== Proteome of membrane-enriched mouse heart lysates (1 to 221 of 4882) ==

Hearts from young adult male C57BL/6JRj mice were homogenized, and the insoluble pellet from a high-speed spin was re-solubilized with detergents as a membrane-enriched fraction. Lysates from several mice were pooled, digested with trypsin, fractionated and analysed by label-free LC-MS/MS. This fraction was the starting material for immunoprecipitation of cardiac ion channels and their interaction partners.

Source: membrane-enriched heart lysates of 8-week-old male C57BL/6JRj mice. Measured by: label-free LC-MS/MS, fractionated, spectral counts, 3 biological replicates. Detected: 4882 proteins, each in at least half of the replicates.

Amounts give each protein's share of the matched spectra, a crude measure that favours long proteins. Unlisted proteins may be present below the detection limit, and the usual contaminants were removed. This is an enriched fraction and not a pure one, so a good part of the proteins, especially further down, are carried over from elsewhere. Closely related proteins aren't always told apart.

rank	gene	name	amount (%)	known_location
1	Myh6	Myosin-6	2.7	cytoplasm and myofibril
2	Ttn	Titin	1.8	cytoplasm and nucleus
3	Atp5f1b	ATP synthase F(1) complex catalytic subunit beta, mitochondrial	1.8	mitochondrion
4	Atp5f1a	ATP synthase F(1) complex subunit alpha, mitochondrial	1.7	mitochondrion and cell membrane
5	Atp2a2	Sarcoplasmic/endoplasmic reticulum calcium ATPase 2	1.5	endoplasmic reticulum and sarcoplasmic reticulum membrane
6	Actc1	Actin, alpha cardiac muscle 1	1.1	cytoplasm and cytoskeleton
7	Hadha	Trifunctional enzyme subunit alpha, mitochondrial	1.1	mitochondrion
8	Myl2	Myosin regulatory light chain 2, ventricular/cardiac muscle isoform	1	cytoplasm and myofibril
9	Slc25a4	ADP/ATP translocase 1	1	mitochondrion and membrane
10	Ckmt2	Creatine kinase S-type, mitochondrial	0.89	mitochondrion
11	Mybpc3	Myosin-binding protein C, cardiac-type	0.78	
12	Hadhb	Trifunctional enzyme subunit beta, mitochondrial	0.66	mitochondrion and endoplasmic reticulum
13	Vdac1	Non-selective voltage-gated ion channel VDAC1	0.64	mitochondrion and cell membrane
14	Ndufs1	NADH-ubiquinone oxidoreductase 75 kDa subunit, mitochondrial	0.64	mitochondrion
15	Actn2	Alpha-actinin-2	0.62	cytoplasm and myofibril
16	Uqcrc1	Cytochrome b-c1 complex subunit 1, mitochondrial	0.6	mitochondrion
17	Ryr2	Ryanodine receptor 2	0.59	sarcoplasmic reticulum membrane
18	Sdha	Succinate dehydrogenase [ubiquinone] flavoprotein subunit, mitochondrial	0.56	mitochondrion
19	Acadvl	Very long-chain specific acyl-CoA dehydrogenase, mitochondrial	0.5	mitochondrion
20	Aco2	Aconitate hydratase, mitochondrial	0.5	mitochondrion
21	Mb	Myoglobin	0.5	cytoplasm and sarcoplasm
22	Immt	MICOS complex subunit Mic60	0.47	mitochondrion
23	Uqcrc2	Cytochrome b-c1 complex subunit 2, mitochondrial	0.43	mitochondrion
24	Myl3	Myosin light chain 3	0.42	
25	Ckm	Creatine kinase M-type	0.42	cytoplasm
26	Tnnc1	Troponin C, slow skeletal and cardiac muscles	0.42	
27	Tnnt2	Troponin T, cardiac muscle	0.41	
28	Tpm1	Tropomyosin alpha-1 chain	0.38	cytoplasm and cytoskeleton
29	Myom1	Myomesin-1	0.38	cytoplasm and myofibril
30	Acaa2	3-ketoacyl-CoA thiolase, mitochondrial	0.37	mitochondrion
31	Ndufs2	NADH dehydrogenase [ubiquinone] iron-sulfur protein 2, mitochondrial	0.37	mitochondrion
32	Acsl1	Long-chain-fatty-acid--CoA ligase 1	0.35	mitochondrion and peroxisome
33	Atp1a1	Sodium/potassium-transporting ATPase subunit alpha-1	0.33	cell membrane and basolateral cell membrane
34	Mdh2	Malate dehydrogenase, mitochondrial	0.33	mitochondrion
35	Atp5pd	ATP synthase peripheral stalk subunit d, mitochondrial	0.33	mitochondrion
36	Fabp3	Fatty acid-binding protein, heart	0.32	cytoplasm
37	Tnni3	Troponin I, cardiac muscle	0.31	
38	Atp5f1c	ATP synthase F(1) complex subunit gamma, mitochondrial	0.31	mitochondrion
39	Uqcrfs1	Cytochrome b-c1 complex subunit Rieske, mitochondrial	0.31	mitochondrion
40	Srl	Sarcalumenin	0.31	sarcoplasmic reticulum lumen and sarcoplasmic reticulum membrane
41	Hspd1	60 kDa heat shock protein, mitochondrial	0.3	mitochondrion
42	Atp5pb	ATP synthase peripheral stalk subunit b, mitochondrial	0.3	mitochondrion
43	Got2	Aspartate aminotransferase, mitochondrial	0.3	mitochondrion and cell membrane
44	Gapdh	Glyceraldehyde-3-phosphate dehydrogenase	0.29	cytoplasm and cytosol
45	Ndufv1	NADH dehydrogenase [ubiquinone] flavoprotein 1, mitochondrial	0.28	mitochondrion
46	Lama2	Laminin subunit alpha-2	0.28	secreted and extracellular space
47	Sptan1	Spectrin alpha chain, non-erythrocytic 1	0.28	cytoplasm and cytoskeleton
48	Idh2	Isocitrate dehydrogenase [NADP], mitochondrial	0.27	mitochondrion
49	Dmd	Dystrophin	0.27	cell membrane and sarcolemma
50	Cpt1b	Carnitine O-palmitoyltransferase 1, muscle isoform	0.26	mitochondrion
51	Ogdh	2-oxoglutarate dehydrogenase complex component E1	0.26	mitochondrion and nucleus
52	Etfdh	Electron transfer flavoprotein-ubiquinone oxidoreductase, mitochondrial	0.25	mitochondrion
53	Vcl	Vinculin	0.25	cell membrane and cell junction
54	Slc25a12	Electrogenic aspartate/glutamate antiporter SLC25A12, mitochondrial	0.24	mitochondrion
55	Obscn	Obscurin	0.24	cytoplasm and myofibril
56	Ndufb7	NADH dehydrogenase [ubiquinone] 1 beta subcomplex subunit 7	0.23	mitochondrion
57	Hspg2	Basement membrane-specific heparan sulfate proteoglycan core protein	0.22	secreted and extracellular space
58	Tln1	Talin-1	0.22	cell projection and ruffle membrane
59	Sptbn1	Spectrin beta chain, non-erythrocytic 1	0.22	cytoplasm and cytoskeleton
60	Ndufa9	NADH dehydrogenase [ubiquinone] 1 alpha subcomplex subunit 9, mitochondrial	0.21	mitochondrion
61	Atp5po	ATP synthase peripheral stalk subunit OSCP, mitochondrial	0.21	mitochondrion
62	Pygm	Glycogen phosphorylase, muscle form	0.21	
63	Hspa5	Endoplasmic reticulum chaperone BiP	0.21	endoplasmic reticulum and melanosome
64	Dync1h1	Cytoplasmic dynein 1 heavy chain 1	0.21	cytoplasm and cytoskeleton
65	Cox5b	Cytochrome c oxidase subunit 5B, mitochondrial	0.21	mitochondrion
66	Ldb3	LIM domain-binding protein 3	0.21	cytoplasm and perinuclear region
67	Aldoa	Fructose-bisphosphate aldolase A	0.2	cytoplasm and myofibril
68	Cpt2	Carnitine O-palmitoyltransferase 2, mitochondrial	0.2	mitochondrion
69	Vdac2	Non-selective voltage-gated ion channel VDAC2	0.2	mitochondrion and membrane
70	Ndufa10	NADH dehydrogenase [ubiquinone] 1 alpha subcomplex subunit 10, mitochondrial	0.2	mitochondrion
71	Hspa8	Heat shock cognate 71 kDa protein	0.2	cytoplasm and melanosome
72	Cyc1	Cytochrome c1, heme protein, mitochondrial	0.2	mitochondrion
73	Hspa9	Stress-70 protein, mitochondrial	0.2	mitochondrion and nucleus
74	Cox4i1	Cytochrome c oxidase subunit 4 isoform 1, mitochondrial	0.2	mitochondrion
75	Vdac3	Non-selective voltage-gated ion channel VDAC3	0.19	mitochondrion and membrane
76	Ndufv2	NADH dehydrogenase [ubiquinone] flavoprotein 2, mitochondrial	0.19	mitochondrion
77	Eno3	Beta-enolase	0.19	cytoplasm
78	Hk2	Hexokinase-2	0.18	mitochondrion and cytoplasm
79	Etfa	Electron transfer flavoprotein subunit alpha, mitochondrial	0.18	mitochondrion
80	Opa1	Dynamin-like GTPase OPA1, mitochondrial	0.18	mitochondrion
81	Tubb4b	Tubulin beta-4B chain	0.18	cytoplasm and cytoskeleton
82	Slc25a11	Mitochondrial 2-oxoglutarate/malate carrier protein	0.18	mitochondrion
83	Cs	Citrate synthase, mitochondrial	0.18	mitochondrion
84	Casq2	Calsequestrin-2	0.17	sarcoplasmic reticulum lumen
85	Pkm	Pyruvate kinase PKM	0.17	cytoplasm and nucleus
86	Fh	Fumarate hydratase, mitochondrial	0.17	mitochondrion and cytoplasm
87	Phb1	Prohibitin 1	0.17	mitochondrion and nucleus
88	Atp5mg	ATP synthase F(0) complex subunit g, mitochondrial	0.17	mitochondrion
89	Hk1	Hexokinase-1	0.17	mitochondrion and cytoplasm
90	Sdhb	Succinate dehydrogenase [ubiquinone] iron-sulfur subunit, mitochondrial	0.17	mitochondrion
91	Atp5me	ATP synthase F(0) complex subunit e, mitochondrial	0.17	mitochondrion
92	Dlat	Dihydrolipoyllysine-residue acetyltransferase component of pyruvate dehydrogenase complex, mitochondrial	0.16	mitochondrion
93	Uqcrb	Cytochrome b-c1 complex subunit 7	0.16	mitochondrion
94	Acadl	Long-chain specific acyl-CoA dehydrogenase, mitochondrial	0.16	mitochondrion
95	Ndufa12	NADH dehydrogenase [ubiquinone] 1 alpha subcomplex subunit 12	0.16	mitochondrion
96	Hsp90ab1	Heat shock protein HSP 90-beta	0.16	cytoplasm and melanosome
97	Flna	Filamin-A	0.16	cytoplasm and cell cortex
98	Slc25a3	Solute carrier family 25 member 3	0.16	mitochondrion
99	Acadm	Medium-chain specific acyl-CoA dehydrogenase, mitochondrial	0.16	mitochondrion
100	Ndufb10	NADH dehydrogenase [ubiquinone] 1 beta subcomplex subunit 10	0.16	mitochondrion
101	Spta1	Spectrin alpha chain, erythrocytic 1	0.16	cytoplasm and cytoskeleton
102	Sucla2	Succinate--CoA ligase [ADP-forming] subunit beta, mitochondrial	0.15	mitochondrion
103	Tf	Serotransferrin	0.15	secreted
104	Vim	Vimentin	0.15	cytoplasm and cytoskeleton
105	Pdhb	Pyruvate dehydrogenase E1 component subunit beta, mitochondrial	0.15	mitochondrion
106	Fabp4	Fatty acid-binding protein, adipocyte	0.15	cytoplasm and nucleus
107	Slc25a13	Electrogenic aspartate/glutamate antiporter SLC25A13, mitochondrial	0.15	mitochondrion
108	Pdha1	Pyruvate dehydrogenase E1 component subunit alpha, somatic form, mitochondrial	0.15	mitochondrion
109	Ndufa13	NADH dehydrogenase [ubiquinone] 1 alpha subcomplex subunit 13	0.15	mitochondrion and nucleus
110	Vwa8	von Willebrand factor A domain-containing protein 8	0.15	mitochondrion
111	H4c1	Histone H4	0.15	nucleus and chromosome
112	Oxct1	Succinyl-CoA:3-ketoacid coenzyme A transferase 1, mitochondrial	0.15	mitochondrion
113	Cox6b1	Cytochrome c oxidase subunit 6B1	0.14	mitochondrion
114	Sptb	Spectrin beta chain, erythrocytic	0.14	cytoplasm and cytoskeleton
115	Aifm1	Apoptosis-inducing factor 1, mitochondrial	0.14	mitochondrion and cytoplasm
116	Cox5a	Cytochrome c oxidase subunit 5A, mitochondrial	0.14	mitochondrion
117	Chchd3	MICOS complex subunit Mic19	0.14	mitochondrion and cytoplasm
118	Lamb1	Laminin subunit beta-1	0.14	secreted and extracellular space
119	Slc25a5	ADP/ATP translocase 2	0.14	mitochondrion and membrane
120	Phb2	Prohibitin-2	0.14	mitochondrion and cytoplasm
121	Ech1	Delta(3,5)-Delta(2,4)-dienoyl-CoA isomerase, mitochondrial	0.14	mitochondrion and peroxisome
122	Lrpprc	Leucine-rich PPR motif-containing protein, mitochondrial	0.14	mitochondrion and nucleus
123	Dld	Dihydrolipoyl dehydrogenase, mitochondrial	0.14	mitochondrion and nucleus
124	Hadh	Hydroxyacyl-coenzyme A dehydrogenase, mitochondrial	0.14	mitochondrion and nucleus
125	Etfb	Electron transfer flavoprotein subunit beta	0.13	mitochondrion
126	Myl7	Myosin regulatory light chain 2, atrial isoform	0.13	
127	Mtco2	Cytochrome c oxidase subunit 2	0.13	mitochondrion
128	Lamc1	Laminin subunit gamma-1	0.13	secreted and extracellular space
129	Cavin1	Caveolae-associated protein 1	0.13	membrane and caveola
130	Acat1	Acetyl-CoA acetyltransferase, mitochondrial	0.13	mitochondrion
131	Pdlim5	PDZ and LIM domain protein 5	0.13	postsynaptic density and presynapse
132	Tuba4a	Tubulin alpha-4A chain	0.13	cytoplasm and cytoskeleton
133	Pgk1	Phosphoglycerate kinase 1	0.13	cytoplasm and cytosol
134	Ldhb	L-lactate dehydrogenase B chain	0.12	cytoplasm and mitochondrion
135	Tufm	Elongation factor Tu, mitochondrial	0.12	mitochondrion
136	Ndufa7	NADH dehydrogenase [ubiquinone] 1 alpha subcomplex subunit 7	0.12	mitochondrion
137	Lmna	Prelamin-A/C	0.12	nucleus and nucleoplasm
138	Myoz2	Myozenin-2	0.12	cytoplasm and myofibril
139	Idh3a	Isocitrate dehydrogenase [NAD] subunit alpha, mitochondrial	0.12	mitochondrion
140	Ndufb9	NADH dehydrogenase [ubiquinone] 1 beta subcomplex subunit 9	0.12	mitochondrion
141	Eef1a2	Elongation factor 1-alpha 2	0.12	endoplasmic reticulum
142	Letm1	Mitochondrial proton/calcium exchanger protein	0.12	mitochondrion
143	Trim72	Tripartite motif-containing protein 72	0.12	cell membrane and sarcolemma
144	Got1	Aspartate aminotransferase, cytoplasmic	0.12	cytoplasm
145	Anxa6	Annexin A6	0.11	cytoplasm and melanosome
146	Samm50	Sorting and assembly machinery component 50 homolog	0.11	mitochondrion and cytoplasm
147	Plin4	Perilipin-4	0.11	cell membrane and cytoplasm
148	Pygb	Glycogen phosphorylase, brain form	0.11	
149	Plec	Plectin	0.11	cytoplasm and cytoskeleton
150	Ctnna1	Catenin alpha-1	0.11	cytoplasm and cytoskeleton
151	Tpi1	Triosephosphate isomerase	0.11	cytoplasm
152	Ndufs3	NADH dehydrogenase [ubiquinone] iron-sulfur protein 3, mitochondrial	0.11	mitochondrion
153	Cltc	Clathrin heavy chain 1	0.11	cytoplasmic vesicle membrane and membrane
154	Vcp	Transitional endoplasmic reticulum ATPase	0.11	cytoplasm and cytosol
155	Eef2	Elongation factor 2	0.11	cytoplasm and nucleus
156	Decr1	2,4-dienoyl-CoA reductase [(3E)-enoyl-CoA-producing], mitochondrial	0.11	mitochondrion
157	Mdh1	Malate dehydrogenase, cytoplasmic	0.11	cytoplasm and cytosol
158	Ank1	Ankyrin-1	0.11	cytoplasm and cytoskeleton
159	Ndufs7	NADH dehydrogenase [ubiquinone] iron-sulfur protein 7, mitochondrial	0.11	mitochondrion
160	Ndufa8	NADH dehydrogenase [ubiquinone] 1 alpha subcomplex subunit 8	0.1	mitochondrion
161	Ndufa5	NADH dehydrogenase [ubiquinone] 1 alpha subcomplex subunit 5	0.1	mitochondrion
162	Hsdl2	Hydroxysteroid dehydrogenase-like protein 2	0.1	peroxisome and mitochondrion
163	Speg	Striated muscle-specific serine/threonine-protein kinase	0.1	nucleus
164	Dysf	Dysferlin	0.1	cell membrane and sarcolemma
165	Ywhae	14-3-3 protein epsilon	0.1	nucleus and cytoplasm
166	Nid1	Nidogen-1	0.1	secreted and extracellular space
167	Lamb2	Laminin subunit beta-2	0.1	secreted and extracellular space
168	Fhl2	Four and a half LIM domains protein 2	0.1	cytoplasm and nucleus
169	Ehd2	EH domain-containing protein 2	0.1	cell membrane and membrane
170	C3	Complement C3	0.1	secreted and cell surface
171	Flnc	Filamin-C	0.099	cytoplasm and membrane
172	H2bc4/H2bc9/H2bc18/…	Histone H2B type 1-C/E/G	0.099	nucleus and chromosome
173	Coq8a	Atypical kinase COQ8A, mitochondrial	0.099	mitochondrion
174	Cd36	Platelet glycoprotein 4	0.098	cell membrane and apical cell membrane
175	Pfkm	ATP-dependent 6-phosphofructokinase, muscle type	0.096	cytoplasm and cell projection
176	Tln2	Talin-2	0.096	cytoplasm and cell junction
177	Pgam2	Phosphoglycerate mutase 2	0.095	
178	Idh3g	Isocitrate dehydrogenase [NAD] subunit gamma 1, mitochondrial	0.094	mitochondrion
179	Eno1	Alpha-enolase	0.094	cytoplasm and cell membrane
180	Ak1	Adenylate kinase isoenzyme 1	0.094	cytoplasm
181	Gpi	Glucose-6-phosphate isomerase	0.094	cytoplasm and secreted
182	Acads	Short-chain specific acyl-CoA dehydrogenase, mitochondrial	0.094	mitochondrion
183	Echs1	Enoyl-CoA hydratase, mitochondrial	0.094	mitochondrion
184	Des	Desmin	0.093	cytoplasm and myofibril
185	Ndufa6	NADH dehydrogenase [ubiquinone] 1 alpha subcomplex subunit 6	0.093	mitochondrion
186	Aldh6a1	Methylmalonate-semialdehyde/malonate-semialdehyde dehydrogenase [acylating], mitochondrial	0.093	mitochondrion
187	Serpina1a	Alpha-1-antitrypsin 1-1	0.091	secreted
188	Ndufs4	NADH dehydrogenase [ubiquinone] iron-sulfur protein 4, mitochondrial	0.091	mitochondrion
189	Ndufs8	NADH dehydrogenase [ubiquinone] iron-sulfur protein 8, mitochondrial	0.09	mitochondrion
190	Plin3	Perilipin-3	0.089	lipid droplet and endosome membrane
191	Ndufb6	NADH dehydrogenase [ubiquinone] 1 beta subcomplex subunit 6	0.089	mitochondrion
192	Lmnb1	Lamin-B1	0.089	nucleus
193	Serpinh1	Serpin H1	0.088	endoplasmic reticulum
194	Acot2	Acyl-coenzyme A thioesterase 2, mitochondrial	0.087	mitochondrion
195	Hsp90b1	Endoplasmin	0.086	endoplasmic reticulum and sarcoplasmic reticulum lumen
196	Cox6c	Cytochrome c oxidase subunit 6C	0.086	mitochondrion
197	Serpina3k	Serine protease inhibitor A3K	0.086	secreted
198	Hnrnpa2b1	Heterogeneous nuclear ribonucleoproteins A2/B1	0.086	nucleus and nucleoplasm
199	Cycs	Cytochrome c, somatic	0.086	mitochondrion
200	Naca	Nascent polypeptide-associated complex subunit alpha, muscle-specific form	0.084	cytoplasm and nucleus
201	Ndufs5	NADH dehydrogenase [ubiquinone] iron-sulfur protein 5	0.083	mitochondrion
202	Ktn1	Kinectin	0.083	endoplasmic reticulum
203	Pgm1	Phosphoglucomutase-1	0.083	cytoplasm
204	Pzp	Pregnancy zone protein	0.081	secreted
205	Dnm1l	Dynamin-1-like protein	0.081	cytoplasm and cytosol
206	Pdia3	Protein disulfide-isomerase A3	0.081	endoplasmic reticulum and melanosome
207	Mug1	Murinoglobulin-1	0.08	secreted
208	Slc25a20	Mitochondrial carnitine/acylcarnitine carrier protein	0.08	mitochondrion
209	Aldh2	Aldehyde dehydrogenase, mitochondrial	0.079	mitochondrion
210	Msn	Moesin	0.079	cell membrane and cytoplasm
211	Crat	Carnitine O-acetyltransferase	0.078	endoplasmic reticulum and peroxisome
212	Ehd4	EH domain-containing protein 4	0.078	early endosome membrane and recycling endosome membrane
213	Fbn1	Fibrillin-1	0.077	secreted and extracellular space
214	Ndrg2	Protein NDRG2	0.077	cytoplasm and perinuclear region
215	Apoa1	Apolipoprotein A-I	0.077	secreted
216	Macf1	Microtubule-actin cross-linking factor 1, isoforms 1/2/3/4	0.076	cytoplasm and cytoskeleton
217	Atp5mf	ATP synthase F(0) complex subunit f, mitochondrial	0.076	mitochondrion
218	Suclg1	Succinate--CoA ligase [ADP/GDP-forming] subunit alpha, mitochondrial	0.075	mitochondrion
219	Cryab	Alpha-crystallin B chain	0.075	cytoplasm and cytosol
220	Pcca	Propionyl-CoA carboxylase alpha chain, mitochondrial	0.075	mitochondrion
221	Acot13	Acyl-coenzyme A thioesterase 13	0.075	cytoplasm and cytosol

The top of the list is cardiac muscle machinery: sarcomere proteins such as Myh6, Actc1, Myl2, Mybpc3 and cardiac troponins, with many mitochondrial respiratory-chain, ATP synthase and fatty-acid oxidation enzymes, and the sarcoplasmic reticulum proteins Atp2a2 (SERCA2) and Ryr2. The fraction is a crude high-speed pellet that also holds myofibrils and mitochondria. Values are each protein's share of all spectral counts, not absolute amounts; spectral counts favour large proteins, which helps titin rank so high.